JEQ12_014251, Protein phosphatase 1 regulatory subunit in Ovis aries [A0A6P3TL67]

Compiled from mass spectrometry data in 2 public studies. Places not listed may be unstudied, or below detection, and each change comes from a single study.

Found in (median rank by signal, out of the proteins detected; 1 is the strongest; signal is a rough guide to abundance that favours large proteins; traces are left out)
* liver | #2900 of 4800 (1 study)

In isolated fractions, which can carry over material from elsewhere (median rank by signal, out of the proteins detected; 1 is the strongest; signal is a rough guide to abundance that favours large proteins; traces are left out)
* amniotic epithelial cells, culture medium | #600 of 2400 (1 study)
* amniotic epithelial cells, microvesicle-depleted culture medium | #600 of 2100 (1 study)